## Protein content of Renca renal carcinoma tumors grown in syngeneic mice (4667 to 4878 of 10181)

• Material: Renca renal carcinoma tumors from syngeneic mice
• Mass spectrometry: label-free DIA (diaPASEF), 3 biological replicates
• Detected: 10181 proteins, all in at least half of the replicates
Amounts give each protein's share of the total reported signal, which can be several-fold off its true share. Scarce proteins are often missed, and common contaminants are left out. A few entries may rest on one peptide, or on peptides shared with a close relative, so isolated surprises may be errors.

Ral GTPase-activating protein subunit beta (Ralgapb) [Q8BQZ4]: 18 ppm; Zinc finger MIZ domain-containing protein 1 (Zmiz1) [Q6P1E1]: 18 ppm; Neuroguidin (Ngdn) [Q9DB96]: 18 ppm; Tyrosine-protein kinase HCK (Hck) [P08103]: 18 ppm; Transmembrane protein 120A (Tmem120a) [Q8C1E7]: 18 ppm; Queuine tRNA-ribosyltransferase accessory subunit 2 (Qtrt2) [B8ZXI1]: 18 ppm; G-protein-signaling modulator 3 (Gpsm3) [Q3U1Z5]: 18 ppm; Interferon-induced helicase C domain-containing protein 1 (Ifih1) [Q8R5F7]: 18 ppm; Mediator of RNA polymerase II transcription subunit 14 (Med14) [A2ABV5]: 18 ppm; Adenylate cyclase type 9 (Adcy9) [P51830]: 18 ppm.
Protein Wiz (Wiz) [O88286]: 17 ppm; Liprin-alpha-2 (Ppfia2) [Q8BSS9]: 17 ppm; Ataxin-7-like protein 3B (Atxn7l3b) [Q3UD01]: 17 ppm; Alpha-ketoglutarate dehydrogenase component 4 (Kgd4) [Q9CQX8]: 17 ppm; MAP7 domain-containing protein 1 (Map7d1) [A2AJI0]: 17 ppm; Low-density lipoprotein receptor-related protein 1B (Lrp1b) [Q9JI18]: 17 ppm; Transmembrane protease serine 13 (Tmprss13) [Q5U405]: 17 ppm; RISC-loading complex subunit TARBP2 (Tarbp2) [P97473]: 17 ppm; Rho-related GTP-binding protein RhoD (Rhod) [P97348]: 17 ppm; Probable D-lactate dehydrogenase, mitochondrial (Ldhd) [Q7TNG8]: 17 ppm.
Protein canopy homolog 3 (Cnpy3) [Q9DAU1]: 17 ppm; Signal-induced proliferation-associated 1-like protein 1 (Sipa1l1) [Q8C0T5]: 17 ppm; Collagen alpha-1(III) chain (Col3a1) [P08121]: 17 ppm; Transmembrane protein 176B (Tmem176b) [Q9R1Q6]: 17 ppm; Ig heavy chain V region 5-84 (P18525): 17 ppm; Negative elongation factor E (Nelfe) [P19426]: 17 ppm; Nuclear factor NF-kappa-B p100 subunit (Nfkb2) [Q9WTK5]: 17 ppm; Lethal(2) giant larvae protein homolog 1 (Llgl1) [Q80Y17]: 17 ppm; Selenoprotein N (Selenon) [D3Z2R5]: 17 ppm; StAR-related lipid transfer protein 5 (Stard5) [Q9EPQ7]: 17 ppm.
Cadherin-4 (Cdh4) [P39038]: 17 ppm; U3 small nucleolar ribonucleoprotein protein MPP10 (Mphosph10) [Q810V0]: 17 ppm; Ankyrin repeat domain-containing protein SOWAHC (Sowahc) [Q8C0J6]: 17 ppm; GTPase IMAP family member 4 (Gimap4) [Q99JY3]: 17 ppm; Peroxisomal coenzyme A diphosphatase NUDT7 (Nudt7) [Q99P30]: 17 ppm; WD repeat and FYVE domain-containing protein 2 (Wdfy2) [Q8BUB4]: 17 ppm; Lathosterol oxidase (Sc5d) [O88822]: 17 ppm; TGF-beta-activated kinase 1 and MAP3K7-binding protein 1 (Tab1) [Q8CF89]: 17 ppm; Carbonic anhydrase 6 (Ca6) [P18761]: 17 ppm; Gamma-glutamylcyclotransferase (Ggct) [Q9D7X8]: 17 ppm.
Mitochondrial transcription rescue factor 1 (Mtres1) [Q9CQF4]: 17 ppm; ADP-ribosylation factor-like protein 6 (Arl6) [O88848]: 17 ppm; Ubiquitin carboxyl-terminal hydrolase MINDY-3 (Mindy3) [Q9CV28]: 17 ppm; Thromboxane-A synthase (Tbxas1) [P36423]: 17 ppm; Leukotriene-B4 omega-hydroxylase 3 (Cyp4f14) [Q9EP75]: 17 ppm; Neurofibromin (Nf1) [Q04690]: 17 ppm; Protein CIP2A (Cip2a) [Q8BWY9]: 17 ppm; Patatin-like phospholipase domain-containing protein 6 (Pnpla6) [Q3TRM4]: 17 ppm; Thioredoxin domain-containing protein 11 (Txndc11) [Q8K2W3]: 17 ppm; Guanine nucleotide-binding protein G(I)/G(S)/G(O) subunit gamma-2 (Gng2) [P63213]: 17 ppm.
Heme A synthase COX15 (Cox15) [Q8BJ03]: 17 ppm; Zinc finger ZZ-type and EF-hand domain-containing protein 1 (Zzef1) [Q5SSH7]: 17 ppm; Tyrosine-protein kinase Fgr (Fgr) [P14234]: 17 ppm; E3 ubiquitin-protein ligase Itchy (Itch) [Q8C863]: 17 ppm; Platelet glycoprotein Ib beta chain (Gp1bb) [P56400]: 17 ppm; Neurobeachin-like protein 2 (Nbeal2) [Q6ZQA0]: 17 ppm; Prolyl-tRNA synthetase associated domain-containing protein 1 (Prorsd1) [Q9D820]: 17 ppm; Alpha-N-acetylgalactosaminide alpha-2,6-sialyltransferase 2 (St6galnac2) [P70277]: 17 ppm; Gigaxonin (Gan) [Q8CA72]: 17 ppm; Oxysterol-binding protein-related protein 5 (Osbpl5) [Q9ER64]: 17 ppm.
THO complex subunit 3 (Thoc3) [Q8VE80]: 17 ppm; Solute carrier family 25 member 45 (Slc25a45) [Q8CFJ7]: 17 ppm; Coiled-coil domain-containing protein 86 (Ccdc86) [Q9JJ89]: 17 ppm; Bublin coiled-coil protein (Bbln) [P58686]: 17 ppm; Serine/threonine-protein kinase B-raf (Braf) [P28028]: 17 ppm; Sodium-coupled neutral amino acid transporter 7 (Slc38a7) [Q8BWH0]: 17 ppm; Junction plakoglobin (Jup) [Q02257]: 17 ppm; Centrosomal protein of 63 kDa (Cep63) [Q3UPP8]: 17 ppm; BRCA1-A complex subunit Abraxas 1 (Abraxas1) [Q8BPZ8]: 17 ppm; Glucocorticoid receptor (Nr3c1) [P06537]: 17 ppm.
SH3 domain-binding protein 4 (Sh3bp4) [Q921I6]: 17 ppm; AP-5 complex subunit beta-1 (Ap5b1) [Q3TAP4]: 17 ppm; Thiosulfate sulfurtransferase/rhodanese-like domain-containing protein 3 (Tstd3) [Q9D0B5]: 17 ppm; Retinol-binding protein 4 (Rbp4) [Q00724]: 17 ppm; RNA polymerase-associated protein LEO1 (Leo1) [Q5XJE5]: 17 ppm; Stefin-3 (Stfa3) [P35173]: 17 ppm; Dynein axonemal assembly factor 5 (Dnaaf5) [B9EJR8]: 17 ppm; GATOR2 complex protein MIOS (Mios) [Q8VE19]: 17 ppm; Guanylate-binding protein 6 (Gbp6) [A0A0G2JDV3]: 17 ppm; Inactive ubiquitin thioesterase OTULINL (Otulinl) [Q3TVP5]: 17 ppm.
Mediator of RNA polymerase II transcription subunit 16 (Med16) [Q6PGF3]: 17 ppm; Protein SYS1 homolog (Sys1) [Q78S06]: 17 ppm; Threonylcarbamoyladenosine tRNA methylthiotransferase (Cdkal1) [Q91WE6]: 17 ppm; Solute carrier family 12 member 2 (Slc12a2) [P55012]: 17 ppm; Alpha-tocopherol transfer protein-like (Ttpal) [Q9D3D0]: 17 ppm; A-kinase anchor protein 13 (Akap13) [E9Q394]: 17 ppm; Equilibrative nucleoside transporter 3 (Slc29a3) [Q99P65]: 17 ppm; Large ribosomal subunit protein mL42 (Mrpl42) [Q9CPV3]: 17 ppm; CST complex subunit STN1 (Stn1) [Q8K2X3]: 17 ppm; Beta-1,3-galactosyltransferase 6 (B3galt6) [Q91Z92]: 17 ppm.
Nuclear transcription factor Y subunit beta (Nfyb) [P63139]: 17 ppm; CWF19-like protein 1 (Cwf19l1) [Q8CI33]: 17 ppm; Unconventional myosin-XIX (Myo19) [Q5SV80]: 17 ppm; Serine/threonine-protein phosphatase 6 regulatory ankyrin repeat subunit B (Ankrd44) [B2RXR6]: 17 ppm; Lipoxygenase homology domain-containing protein 1 (Loxhd1) [C8YR32]: 17 ppm, seen in 2 of 3; Myosin light chain kinase, smooth muscle (Mylk) [Q6PDN3]: 17 ppm; Ribonuclease H2 subunit A (Rnaseh2a) [Q9CWY8]: 17 ppm; Neuropilin and tolloid-like protein 1 (Neto1) [Q8R4I7]: 17 ppm; Zinc finger FYVE domain-containing protein 1 (Zfyve1) [Q810J8]: 17 ppm; Lon protease homolog 2, peroxisomal (Lonp2) [Q9DBN5]: 17 ppm.
1-phosphatidylinositol 4,5-bisphosphate phosphodiesterase eta-1 (Plch1) [Q4KWH5]: 17 ppm; Mitochondrial import receptor subunit TOM40B (Tomm40l) [Q9CZR3]: 17 ppm; Stromal interaction molecule 2 (Stim2) [P83093]: 17 ppm; Macrophage metalloelastase (Mmp12) [P34960]: 17 ppm; Activating signal cointegrator 1 complex subunit 1 (Ascc1) [Q9D8Z1]: 17 ppm; ER membrane protein complex subunit 5 (Mmgt1) [Q8K273]: 17 ppm; Sialate O-acetylesterase (Siae) [P70665]: 17 ppm; Ankyrin repeat domain-containing protein 46 (Ankrd46) [Q8BTZ5]: 17 ppm; Transient receptor potential cation channel subfamily V member 2 (Trpv2) [Q9WTR1]: 17 ppm; Cholesin (Chlsn) [Q9CXL3]: 17 ppm.
Mediator of RNA polymerase II transcription subunit 30 (Med30) [Q9CQI9]: 17 ppm; Phosphomannomutase 1 (Pmm1) [O35621]: 17 ppm; Telomere-associated protein RIF1 (Rif1) [Q6PR54]: 17 ppm; Ras-related protein Rap-2c (Rap2c) [Q8BU31]: 17 ppm; Ubiquitin carboxyl-terminal hydrolase 25 (Usp25) [P57080]: 17 ppm; TM2 domain-containing protein 3 (Tm2d3) [Q8BJ83]: 16 ppm; Ribosomal biogenesis protein LAS1L (Las1l) [A2BE28]: 16 ppm; Solute carrier family 25 member 16 (Slc25a16) [Q8C0K5]: 16 ppm; Macrophage-expressed gene 1 protein (Mpeg1) [A1L314]: 16 ppm; Rho-associated protein kinase 1 (Rock1) [P70335]: 16 ppm.
Kelch-like ECH-associated protein 1 (Keap1) [Q9Z2X8]: 16 ppm; E3 ubiquitin-protein ligase TRIM33 (Trim33) [Q99PP7]: 16 ppm; BLOC-1-related complex subunit 5 (Borcs5) [Q9D920]: 16 ppm; Zinc finger FYVE domain-containing protein 26 (Zfyve26) [Q5DU37]: 16 ppm; Folate receptor beta (Folr2) [Q05685]: 16 ppm; YLP motif-containing protein 1 (Ylpm1) [Q9R0I7]: 16 ppm; C4b-binding protein (C4bpa) [P08607]: 16 ppm; E3 ubiquitin-protein ligase RNF13 (Rnf13) [O54965]: 16 ppm; High affinity cAMP-specific and IBMX-insensitive 3',5'-cyclic phosphodiesterase 8A (Pde8a) [O88502]: 16 ppm; 6-pyruvoyl tetrahydrobiopterin synthase (Pts) [Q9R1Z7]: 16 ppm.
Phytanoyl-CoA dioxygenase, peroxisomal (Phyh) [O35386]: 16 ppm; tRNA (guanine-N(7)-)-methyltransferase non-catalytic subunit WDR4 (Wdr4) [Q9EP82]: 16 ppm; Origin recognition complex subunit 3 (Orc3) [Q9JK30]: 16 ppm; Methyl-CpG-binding domain protein 3 (Mbd3) [Q9Z2D8]: 16 ppm; ALS2 C-terminal-like protein (Als2cl) [Q60I26]: 16 ppm; Ribonuclease P protein subunit p29 (Pop4) [Q9CR08]: 16 ppm; Rapamycin-insensitive companion of mTOR (Rictor) [Q6QI06]: 16 ppm; Ran-binding protein 10 (Ranbp10) [Q6VN19]: 16 ppm; Ubiquinone biosynthesis monooxygenase COQ6, mitochondrial (Coq6) [Q8R1S0]: 16 ppm; RNA N(6)-adenosine-methyltransferase METTL16 (Mettl16) [Q9CQG2]: 16 ppm.
Roundabout homolog 1 (Robo1) [O89026]: 16 ppm; GH3 domain-containing protein (Ghdc) [Q99J23]: 16 ppm; Ubiquitin carboxyl-terminal hydrolase CYLD (Cyld) [Q80TQ2]: 16 ppm; Bromodomain-containing protein 2 (Brd2) [Q7JJ13]: 16 ppm; Serine/threonine-protein kinase MARK2 (Mark2) [Q05512]: 16 ppm; Molybdopterin synthase sulfur carrier subunit (Mocs2) [Q9Z224]: 16 ppm; Serine/threonine-protein kinase TAO1 (Taok1) [Q5F2E8]: 16 ppm; Glutamyl-tRNA(Gln) amidotransferase subunit C, mitochondrial (Gatc) [Q8CBY0]: 16 ppm; Peroxisomal ATPase PEX1 (Pex1) [Q5BL07]: 16 ppm; LRRN4 C-terminal-like protein (Lrrn4cl) [Q3TYX2]: 16 ppm.
Nuclear transcription factor Y subunit gamma (Nfyc) [P70353]: 16 ppm; Protein NATD1 (Natd1) [Q9DBW3]: 16 ppm; Monocarboxylate transporter 4 (Slc16a3) [P57787]: 16 ppm; MRG/MORF4L-binding protein (Mrgbp) [Q9DAT2]: 16 ppm; Serine/threonine-protein kinase SIK3 (Sik3) [Q6P4S6]: 16 ppm; Small integral membrane protein 12 (Smim12) [Q78RX3]: 16 ppm; Uncharacterized protein C11orf98 homolog (Q9D937): 16 ppm; Tyrosine-protein phosphatase non-receptor type 7 (Ptpn7) [Q8BUM3]: 16 ppm; Ectonucleotide pyrophosphatase/phosphodiesterase family member 7 (Enpp7) [Q3TIW9]: 16 ppm; Receptor for retinol uptake STRA6 (Stra6) [O70491]: 16 ppm.
Melanoma-associated antigen D1 (Maged1) [Q9QYH6]: 16 ppm; Collectin-12 (Colec12) [Q8K4Q8]: 16 ppm; rRNA methyltransferase 1, mitochondrial (Mrm1) [Q99J25]: 16 ppm; Transmembrane protein 135 (Tmem135) [Q9CYV5]: 16 ppm; CD99 antigen (Cd99) [Q8VCN6]: 16 ppm; Protein YIF1B (Yif1b) [Q9CX30]: 16 ppm; Programmed cell death 1 ligand 1 (Cd274) [Q9EP73]: 16 ppm; Ribosomal RNA processing protein 1 homolog B (Rrp1b) [Q91YK2]: 16 ppm; AP-4 complex accessory subunit RUSC1 (Rusc1) [Q8BG26]: 16 ppm; Glutathione hydrolase 5 proenzyme (Ggt5) [Q9Z2A9]: 16 ppm.
Apolipoprotein D (Apod) [P51910]: 16 ppm; Actin-related protein 2/3 complex subunit 1A (Arpc1a) [Q9R0Q6]: 16 ppm; Coiled-coil domain-containing protein 12 (Ccdc12) [Q8R344]: 16 ppm; Mitochondrial import inner membrane translocase subunit Tim10 B (Timm10b) [Q9WV96]: 16 ppm; Tubulointerstitial nephritis antigen-like (Tinagl1) [Q99JR5]: 16 ppm; Divergent protein kinase domain 1A (Dipk1a) [Q9D6I7]: 16 ppm; H/ACA ribonucleoprotein complex subunit 3 (Nop10) [Q9CQS2]: 16 ppm; Neurogenic locus notch homolog protein 3 (Notch3) [Q61982]: 16 ppm; 5'-nucleotidase (Nt5e) [Q61503]: 16 ppm; Zinc finger protein basonuclin-1 (Bnc1) [O35914]: 16 ppm.
DNA damage-regulated autophagy modulator protein 2 (Dram2) [Q9CR48]: 16 ppm; Natural resistance-associated macrophage protein 2 (Slc11a2) [P49282]: 16 ppm; GTP-binding protein GEM (Gem) [P55041]: 16 ppm; Rhomboid-related protein 2 (Rhbdl2) [A2AGA4]: 16 ppm; Uridine phosphorylase 2 (Upp2) [Q8CGR7]: 16 ppm; Nitric oxide synthase-interacting protein (Nosip) [Q9D6T0]: 16 ppm; Chromosome transmission fidelity protein 18 homolog (Chtf18) [Q8BIW9]: 16 ppm; Cysteine protease ATG4B (Atg4b) [Q8BGE6]: 16 ppm; 6-phosphofructo-2-kinase/fructose-2,6-bisphosphatase 4 (Pfkfb4) [Q6DTY7]: 16 ppm; AT-rich interactive domain-containing protein 1A (Arid1a) [A2BH40]: 16 ppm.
A-kinase anchor protein 10, mitochondrial (Akap10) [O88845]: 16 ppm; Histone-lysine N-methyltransferase EHMT2 (Ehmt2) [Q9Z148]: 16 ppm; Spatacsin (Spg11) [Q3UHA3]: 16 ppm; Peroxisomal membrane protein 11A (Pex11a) [Q9Z211]: 16 ppm; Nucleolar complex protein 4 homolog (Noc4l) [Q8BHY2]: 16 ppm; Uncharacterized protein C6orf47 homolog (D17h6s53e) [Q9Z1R4]: 16 ppm; PAX3- and PAX7-binding protein 1 (Paxbp1) [P58501]: 16 ppm; Small COPII coat GTPase SAR1A (Sar1a) [P36536]: 16 ppm; Bifunctional UDP-N-acetylglucosamine 2-epimerase/N-acetylmannosamine kinase (Gne) [Q91WG8]: 16 ppm; General transcription factor IIH subunit 4 (Gtf2h4) [O70422]: 16 ppm.
Mediator of RNA polymerase II transcription subunit 20 (Med20) [Q9R0X0]: 16 ppm; Antiviral innate immune response effector IFIT1 (Ifit1) [Q64282]: 16 ppm; Receptor-type tyrosine-protein phosphatase beta (Ptprb) [B2RU80]: 16 ppm; YTH domain-containing protein 1 (Ythdc1) [E9Q5K9]: 16 ppm; Transmembrane and coiled-coil domains protein 2 (Tmcc2) [Q80W04]: 16 ppm; Mitotic checkpoint serine/threonine-protein kinase BUB1 beta (Bub1b) [Q9Z1S0]: 16 ppm; Putative ATP-dependent RNA helicase DHX57 (Dhx57) [Q6P5D3]: 16 ppm; Steryl-sulfatase (Sts) [P50427]: 16 ppm; Protein-arginine deiminase type-4 (Padi4) [Q9Z183]: 16 ppm; SLIT-ROBO Rho GTPase-activating protein 1 (Srgap1) [Q91Z69]: 16 ppm.
Slit homolog 2 protein (Slit2) [Q9R1B9]: 16 ppm; Di-N-acetylchitobiase (Ctbs) [Q8R242]: 16 ppm.